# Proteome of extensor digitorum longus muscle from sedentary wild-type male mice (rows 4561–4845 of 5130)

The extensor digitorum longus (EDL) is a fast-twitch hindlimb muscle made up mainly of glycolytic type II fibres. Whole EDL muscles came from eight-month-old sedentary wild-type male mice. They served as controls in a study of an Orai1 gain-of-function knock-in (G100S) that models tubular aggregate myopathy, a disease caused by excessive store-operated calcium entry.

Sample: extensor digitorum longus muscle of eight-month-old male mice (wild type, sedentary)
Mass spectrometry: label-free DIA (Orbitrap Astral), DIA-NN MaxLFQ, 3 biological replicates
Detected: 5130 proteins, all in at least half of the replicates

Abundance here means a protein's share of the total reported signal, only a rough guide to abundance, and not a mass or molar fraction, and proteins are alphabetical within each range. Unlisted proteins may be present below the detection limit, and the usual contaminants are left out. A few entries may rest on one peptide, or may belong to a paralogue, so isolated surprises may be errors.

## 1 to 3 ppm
9330159F19Rik, RIKEN cDNA 9330159F19 gene [D3Z623]
Aasdhppt, L-aminoadipate-semialdehyde dehydrogenase-phosphopantetheinyl transferase [Q9CQF6]
Abhd5, 1-acylglycerol-3-phosphate O-acyltransferase ABHD5 [Q9DBL9]
Acss3, Acyl-CoA synthetase short-chain family member 3, mitochondrial [Q14DH7]
Adam17, Disintegrin and metalloproteinase domain-containing protein 17 [Q9Z0F8]
Adgre5, Adhesion G protein-coupled receptor E5 [Q9Z0M6]
Adissp, Adipose-secreted signaling protein [Q9D1K7]
Afg2b, ATPase family gene 2 protein homolog B [A0A7N9VSG0]
Ahctf1, Protein ELYS [Q8CJF7]
Akap13, A-kinase anchor protein 13 [E9Q394]
Alkbh7, Alpha-ketoglutarate-dependent dioxygenase alkB homolog 7, mitochondrial [Q9D6Z0]
Amot, Angiomotin [Q8VHG2]
Anapc5, Anaphase-promoting complex subunit 5 [Q8BTZ4]
Ankrd13a, Ankyrin repeat domain-containing protein 13A [Q80UP5]
Anks1a, Ankyrin repeat and SAM domain-containing protein 1A [P59672]
Ano8, Anoctamin-8 [Q6PB70]
Apba3, Amyloid-beta A4 precursor protein-binding family A member 3 [O88888]
Aplf, Aprataxin and PNK-like factor [Q9D842]
Aplp2, Amyloid beta precursor like protein 2 [Q06335]
Apoa2, Apolipoprotein A-II [P09813]
Arfgef1, Brefeldin A-inhibited guanine nucleotide-exchange protein 1 [G3X9K3]
Arhgap21, Rho GTPase-activating protein 21 [Q6DFV3]
Arhgef17, Rho guanine nucleotide exchange factor 17 [Q80U35]
Arhgef2, Rho guanine nucleotide exchange factor 2 [Q60875]
Armh3, Armadillo-like helical domain-containing protein 3 [Q6PD19]
Arvcf, Splicing regulator ARVCF [P98203]
Atg2b, Autophagy-related protein 2 homolog B [Q80XK6]
Atp7a, Copper-transporting ATPase 1 [Q64430]
Bcl2l1, Bcl-2-like protein 1 [Q64373]
Bdh2, Dehydrogenase/reductase SDR family member 6 [Q8JZV9]
Best3, Bestrophin-3 [Q6H1V1]
Brap, BRCA1-associated protein [Q99MP8]
Brd4, Bromodomain-containing protein 4 [Q9ESU6]
Btd, Biotinidase [Q8CIF4]
Bysl, Bystin [O54825]
C1qb, Complement C1q subcomponent subunit B [P14106]
C2cd5, C2 domain-containing protein 5 [Q7TPS5]
Cacul1, CDK2-associated and cullin domain-containing protein 1 [Q8R0X2]
Cadm4, Cell adhesion molecule 4 [Q8R464]
Calcoco1, Calcium-binding and coiled-coil domain-containing protein 1 [Q8CGU1]
Cd248, Endosialin [Q91V98]
Cd44, CD44 antigen [P15379]
Cdc23, Cell division cycle protein 23 homolog [Q8BGZ4]
Ces1b, Carboxylic ester hydrolase [D3Z5G7]
Clip4, CAP-Gly domain-containing linker protein 4 [Q8CI96]
Cnnm3, Metal transporter CNNM3 [Q32NY4]
Cnot11, CCR4-NOT transcription complex subunit 11 [Q9CWN7]
Cnot2, CCR4-NOT transcription complex subunit 2 [Q8C5L3]
Commd7, COMM domain-containing protein 7 [Q8BG94]
Cops7b, COP9 signalosome complex subunit 7b [Q8BV13]
Cox4i2, Cytochrome c oxidase subunit 4 isoform 2, mitochondrial [Q91W29]
Cpeb3, Cytoplasmic polyadenylation element-binding protein 3 [Q7TN99]
Crp, C-reactive protein [P14847]
Csad, Cysteine sulfinic acid decarboxylase [Q9DBE0]
Ctbp2, C-terminal-binding protein 2 [P56546]
Ctdp1, RNA polymerase II subunit A C-terminal domain phosphatase [Q7TSG2]
Ctu1, Cytoplasmic tRNA 2-thiolation protein 1 [Q99J10]
Cux1, Homeobox protein cut-like 1 [P53564]
Cyria, CYFIP-related Rac1 interactor A [Q8BHZ0]
Daam1, Disheveled-associated activator of morphogenesis 1 [Q8BPM0]
Dapk2, Death-associated protein kinase 2 [Q8VDF3]
Ddx18, ATP-dependent RNA helicase DDX18 [Q8K363]
Dgka, Diacylglycerol kinase alpha [O88673]
Dlg4/Dlg1, Disks large homolog 4 [Q62108]
Dock6, Dedicator of cytokinesis protein 6 [Q8VDR9]
Dpcd, Protein DPCD [Q8BPA8]
Dph5, Diphthine methyl ester synthase [Q9CWQ0]
Dus3l, tRNA-dihydrouridine(47) synthase [NAD(P)(+)]-like [Q91XI1]
Ecd, Protein ecdysoneless homolog [Q9CS74]
Ece1, Endothelin-converting enzyme 1 [Q4PZA2]
Efr3a, Protein EFR3 homolog A [Q8BG67]
Elmo1, Engulfment and cell motility protein 1 [Q8BPU7]
Emilin2, EMILIN-2 [Q8K482]
Exosc1, Exosome complex component CSL4 [Q9DAA6]
Exosc4, Exosome complex component RRP41 [Q921I9]
Exosc8, Exosome complex component RRP43 [Q9D753]
Fam120b, Constitutive coactivator of peroxisome proliferator-activated receptor gamma [Q6RI63]
Fam241b, Protein FAM241B [Q9D882]
Farp1, FERM, ARHGEF and pleckstrin domain-containing protein 1 [F8VPU2]
Fbxo32, F-box only protein 32 [Q9CPU7]
Fcsk, L-fucose kinase [Q7TMC8]
Fer, Tyrosine-protein kinase Fer [P70451]
Flcn, Folliculin [Q8QZS3]
Fmnl3, Formin-like protein 3 [Q6ZPF4]
Fmr1, Fragile X messenger ribonucleoprotein 1 [P35922]
Frg1, Protein FRG1 [P97376]
Gabpa, GA-binding protein alpha chain [Q00422]
Gatad2b, Transcriptional repressor p66-beta [Q8VHR5]
Gemin5, Gem-associated protein 5 [Q8BX17]
Gfod1, Glucose-fructose oxidoreductase domain-containing protein 1 [Q3UHD2]
Gjc3, Gap junction gamma-3 protein [Q921C1]
Golph3l, Golgi phosphoprotein 3-like [Q8R088]
Gorasp1, Golgi reassembly-stacking protein 1 [Q91X51]
Gtf2f1, General transcription factor IIF subunit 1 [Q3THK3]
Gtf3c5, General transcription factor 3C polypeptide 5 [Q8R2T8]
Gtpbp8, GTP-binding protein 8 [Q9CY28]
Gucy1a2, Guanylate cyclase [F8VQK3]
Gulp1, PTB domain-containing engulfment adapter protein 1 [Q8K2A1]
Heatr6, HEAT repeat-containing protein 6 [Q6P1G0]
Hexim1, Protein HEXIM1 [Q8R409]
Homer3, Homer protein homolog 3 [Q99JP6]
Htt, Huntingtin [P42859]
Igkv4-63, Immunoglobulin kappa variable 4-63 [A0A075B5M1]
Igkv5-39, Immunoglobulin kappa variable 5-39 [A0A075B5M7]
Igkv6-25, Immunoglobulin kappa chain variable 6-25 [A0A140T8N7]
Igkv8-28, Immunoglobulin kappa variable 8-28 [A0A075B5N3]
Iglc2, Ig lambda-2 chain C region [P01844]
Ina, Alpha-internexin [P46660]
Iqsec1, IQ motif and SEC7 domain-containing protein 1 [Q8R0S2]
Isyna1, Inositol-3-phosphate synthase 1 [Q9JHU9]
Itch, E3 ubiquitin-protein ligase Itchy [Q8C863]
Itfg1, T-cell immunomodulatory protein [Q99KW9]
Itga2b, Integrin alpha-IIb [Q9QUM0]
Itgb2, Integrin beta-2 [P11835]
Itm2a, Integral membrane protein 2A [Q61500]
Jam2, Junctional adhesion molecule B [Q9JI59]
Keap1, Kelch-like ECH-associated protein 1 [Q9Z2X8]
Kng2, Bradykinin [Q6S9I3]
Lcat, Phosphatidylcholine-sterol acyltransferase [P16301]
Lox, Protein-lysine 6-oxidase [P28301]
Lvrn, Aminopeptidase Q [Q2KHK3]
Lyplal1, Lysophospholipase-like protein 1 [Q3UFF7]
Mad1l1, Mitotic spindle assembly checkpoint protein MAD1 [Q9WTX8]
Mad2l1bp, MAD2L1-binding protein [Q9DCX1]
Maf1, Repressor of RNA polymerase III transcription MAF1 homolog [Q9D0U6]
Masp1, Mannan-binding lectin serine protease 1 [P98064]
Mcl1, Induced myeloid leukemia cell differentiation protein Mcl-1 homolog [P97287]
Med1, Mediator of RNA polymerase II transcription subunit 1 [Q925J9]
Mef2a/Mef2d, Myocyte-specific enhancer factor 2A [Q60929]
Mettl3, N(6)-adenosine-methyltransferase catalytic subunit METTL3 [Q8C3P7]
Mical3, [F-actin]-monooxygenase MICAL3 [Q8CJ19]
Miga2, Mitoguardin 2 [Q8BK03]
Mindy2, Ubiquitin carboxyl-terminal hydrolase MINDY-2 [Q6PDI6]
Mink1, Misshapen-like kinase 1 [Q9JM52]
Mmp2, 72 kDa type IV collagenase [P33434]
Mreg, Melanoregulin [Q6NVG5]
Mrm2, rRNA methyltransferase 2, mitochondrial [Q9CPY0]
Mrpl20, Large ribosomal subunit protein bL20m [Q9CQL4]
Mthfsl, 5-formyltetrahydrofolate cyclo-ligase [L7N466]
Mtif3, Translation initiation factor IF-3, mitochondrial [Q9CZD5]
Mtrf1l, Peptide chain release factor 1-like, mitochondrial [Q8BJU9]
Mycbp2, E3 ubiquitin-protein ligase MYCBP2 [Q7TPH6]
Myef2, Myelin expression factor 2 [Q8C854]
Ncor2, Nuclear receptor corepressor 2 [Q9WU42]
Nelfa, Negative elongation factor A [Q8BG30]
Ngp, Neutrophilic granule protein [O08692]
Nherf1, Na(+)/H(+) exchange regulatory cofactor NHE-RF1 [P70441]
Nifk, MKI67 FHA domain-interacting nucleolar phosphoprotein [Q91VE6]
Noc2l, Nucleolar complex protein 2 homolog [Q9WV70]
Nop9, Nucleolar protein 9 [Q8BMC4]
Nrf1, Nuclear respiratory factor 1 [Q9WU00]
Nudt5, ADP-sugar pyrophosphatase [Q9JKX6]
Numb, Protein numb homolog [Q9QZS3]
Nup43, Nucleoporin Nup43 [P59235]
Ogdhl, Oxoglutarate dehydrogenase (succinyl-transferring) [E9Q7L0]
Ogfod1, Prolyl 3-hydroxylase OGFOD1 [Q3U0K8]
Patl1, Protein PAT1 homolog 1 [Q3TC46]
Pcdh1, Protocadherin 1 [Q8CFX3]
Pcif1, mRNA (2'-O-methyladenosine-N(6)-)-methyltransferase [P59114]
Pdcd2l, Programmed cell death protein 2-like [Q8C5N5]
Pdcd4, Programmed cell death protein 4 [Q61823]
Pdgfrb, Platelet-derived growth factor receptor beta [P05622]
Pds5a, Sister chromatid cohesion protein PDS5 homolog A [Q6A026]
Pea15, Astrocytic phosphoprotein PEA-15 [Q62048]
Peak1, Inactive tyrosine-protein kinase PEAK1 [Q69Z38]
Pes1, Pescadillo homolog [Q9EQ61]
Pex26, Peroxisome assembly protein 26 [Q8BGI5]
Pex7, Peroxisomal targeting signal 2 receptor [P97865]
Pfkfb3, 6-phosphofructo-2-kinase [A7UAK5]
Phactr2, Phosphatase and actin regulator [B1AVP0]
Pik3c2b, Phosphatidylinositol-4-phosphate 3-kinase [E9QAN8]
Pkia, cAMP-dependent protein kinase inhibitor alpha [P63248]
Pkn2, Serine/threonine-protein kinase N2 [Q8BWW9]
Plekha1, Pleckstrin homology domain-containing family A member 1 [Q8BUL6]
Plekhb1, Pleckstrin homology domain-containing family B member 1 [Q9QYE9]
Plin1, Perilipin-1 [Q8CGN5]
Pogz, Pogo transposable element with ZNF domain [Q8BZH4]
Ppfibp1, Liprin-beta-1 [Q8C8U0]
Ppil3, Peptidyl-prolyl cis-trans isomerase-like 3 [Q9D6L8]
Ppl, Periplakin [Q9R269]
Ppm1j, Protein phosphatase 1J [Q149T7]
Ppp1r8, Nuclear inhibitor of protein phosphatase 1 [Q8R3G1]
Ppp4r2, Serine/threonine-protein phosphatase 4 regulatory subunit 2 [Q0VGB7]
Ppp4r3a, Serine/threonine-protein phosphatase 4 regulatory subunit 3A [Q6P2K6]
Prkra, Interferon-inducible double-stranded RNA-dependent protein kinase activator A [Q9WTX2]
Prpf38a, Pre-mRNA-splicing factor 38A [Q4FK66]
Prrc2b, Protein PRRC2B [Q7TPM1]
Psmd10, 26S proteasome non-ATPase regulatory subunit 10 [Q9Z2X2]
Ptpn2, Tyrosine-protein phosphatase non-receptor type 2 [Q06180]
Ptpra, Receptor-type tyrosine-protein phosphatase alpha [P18052]
Pus7, Pseudouridylate synthase 7 homolog [Q91VU7]
Pxdn, Peroxidasin homolog [Q3UQ28]
Q8BGC1, UPF0489 protein C5orf22 homolog
Q8R3Y5, Uncharacterized protein C19orf47 homolog
Rab13, Ras-related protein Rab-13 [Q9DD03]
Rabgef1, Rab5 GDP/GTP exchange factor [Q9JM13]
Rac2, Ras-related C3 botulinum toxin substrate 2 [Q05144]
Raph1, Ras association (RalGDS/AF-6) and pleckstrin homology domains 1 [F2Z3U3]
Rbbp5, Retinoblastoma-binding protein 5 [Q8BX09]
Rbck1, RanBP-type and C3HC4-type zinc finger-containing protein 1 [Q9WUB0]
Rbm12, RNA-binding protein 12 [Q8R4X3]
Rbm15, RNA-binding protein 15 [Q0VBL3]
Rbm20, RNA-binding protein 20 [Q3UQS8]
Rbm26, RNA-binding protein 26 [Q6NZN0]
Rbm38, RNA-binding protein 38 [Q62176]
Rftn1, Raftlin [Q6A0D4]
Rmdn2, Regulator of microtubule dynamics protein 2 [Q8BSE0]
Rnf213, E3 ubiquitin-protein ligase RNF213 [E9Q555]
Rnf214, RING finger protein 214 [Q8BFU3]
Rpf2, Ribosome production factor 2 homolog [Q9JJ80]
Rtf1, RNA polymerase-associated protein RTF1 homolog [A2AQ19]
Rtn1, Reticulon-1 [Q8K0T0]
Rxrg, Retinoic acid receptor RXR-gamma [P28705]
Saa4, Serum amyloid A-4 protein [P31532]
Secisbp2, Selenocysteine insertion sequence-binding protein 2 [Q3U1C4]
Serpina7, Thyroxine-binding globulin [P61939]
Serpinb6b, NK13 [O08804]
Setd6, N-lysine methyltransferase SETD6 [Q9CWY3]
Sfr1, Swi5-dependent recombination DNA repair protein 1 homolog [Q8BP27]
Sharpin, Sharpin [Q91WA6]
Sin3a, Paired amphipathic helix protein Sin3a [Q60520]
Slc25a28, Mitoferrin-2 [Q8R0Z5]
Slc25a40, Mitochondrial glutathione transporter SLC25A40 [Q8BGP6]
Slc38a10, Solute carrier family 38 member 10 [Q5I012]
Slc7a6os, Probable RNA polymerase II nuclear localization protein SLC7A6OS [Q7TPE5]
Sltm, SAFB-like transcription modulator [Q8CH25]
Smchd1, Structural maintenance of chromosomes flexible hinge domain-containing protein 1 [Q6P5D8]
Smg1, Serine/threonine-protein kinase SMG1 [Q8BKX6]
Smg8, Nonsense-mediated mRNA decay factor SMG8 [Q8VE18]
Smndc1, Survival of motor neuron-related-splicing factor 30 [Q8BGT7]
Snx14, Sorting nexin-14 [Q8BHY8]
Snx16, Sorting nexin-16 [Q8C080]
Snx21, Sorting nexin-21 [Q3UR97]
Sp100, Nuclear autoantigen Sp-100 [O35892]
Spryd7, SPRY domain-containing protein 7 [Q3TFQ1]
Stam, Signal transducing adapter molecule 1 [P70297]
Stam2, Signal transducing adapter molecule 2 [O88811]
Sting1, Stimulator of interferon genes protein [Q3TBT3]
Stk25, Serine/threonine-protein kinase 25 [Q9Z2W1]
Stk39, STE20/SPS1-related proline-alanine-rich protein kinase [Q9Z1W9]
Tax1bp1, Tax1-binding protein 1 homolog [Q3UKC1]
Tdrkh, Tudor and KH domain-containing protein [Q80VL1]
Tdrp, Testis development-related protein [Q8C5P7]
Tgfb2, Transforming growth factor beta-2 proprotein [P27090]
Thoc1, THO complex subunit 1 [Q8R3N6]
Timm9, Mitochondrial import inner membrane translocase subunit Tim9 [Q9WV98]
Tmem106b, Transmembrane protein 106B [Q80X71]
Tmem165, Putative divalent cation/proton antiporter TMEM165 [P52875]
Tmem63a, Mechanosensitive cation channel TMEM63A [Q91YT8]
Tmem88, Transmembrane protein 88 [Q9D0N8]
Tmf1, TATA element modulatory factor [B9EKI3]
Traf2, TNF receptor-associated factor 2 [P39429]
Trmt1, tRNA (guanine(26)-N(2))-dimethyltransferase [Q3TX08]
Trmt5, tRNA (guanine(37)-N(1))-methyltransferase [Q9D0C4]
Tsc22d1, TSC22 domain family protein 1 [P62500]
Ttc39b, Tetratricopeptide repeat protein 39B [Q8BYY4]
Tubgcp3, Gamma-tubulin complex component 3 [P58854]
Txnip, Thioredoxin-interacting protein [Q8BG60]
Txnl4a, Thioredoxin-like protein 4A [P83877]
Ube2j1, Ubiquitin-conjugating enzyme E2 J1 [Q9JJZ4]
Ube2j2, Ubiquitin-conjugating enzyme E2 J2 [Q6P073]
Uck1, Uridine-cytidine kinase 1 [P52623]
Usp38, Ubiquitin carboxyl-terminal hydrolase 38 [Q8BW70]
Usp39, Ubiquitin carboxyl-terminal hydrolase 39 [Q3TIX9]
Usp8, Ubiquitin carboxyl-terminal hydrolase 8 [Q80U87]
Vps50, Syndetin [Q8CI71]
Wdfy3, WD repeat and FYVE domain-containing protein 3 [Q6VNB8]
Wdr41, WD repeat-containing protein 41 [Q3UDP0]
Wdr48, WD repeat-containing protein 48 [Q8BH57]
Wdr53, WD repeat-containing protein 53 [Q9DB94]
Wdr82, WD repeat-containing protein 82 [Q8BFQ4]
Wdr91, WD repeat-containing protein 91 [Q7TMQ7]
Wipf1, WAS/WASL-interacting protein family member 1 [Q8K1I7]
Wipf3, WAS/WASL-interacting protein family member 3 [P0C7L0]
Wwox, WW domain-containing oxidoreductase [Q91WL8]
Xpo4, Exportin-4 [Q9ESJ0]
Xpo5, Exportin-5 [Q924C1]
Xpot, Exportin-T [Q9CRT8]
Zc3h11a, Zinc finger CCCH domain-containing protein 11A [Q6NZF1]
Zc3h18, Zinc finger CCCH domain-containing protein 18 [Q0P678]
Zc3hc1, Zinc finger C3HC-type protein 1 [Q80YV2]
Zfand1, AN1-type zinc finger protein 1 [Q8BFR6]
Zfyve1, Zinc finger FYVE domain-containing protein 1 [Q810J8]
Znf638, Zinc finger protein 638 [Q61464]
Zzef1, Zinc finger ZZ-type and EF-hand domain-containing protein 1 [Q5SSH7]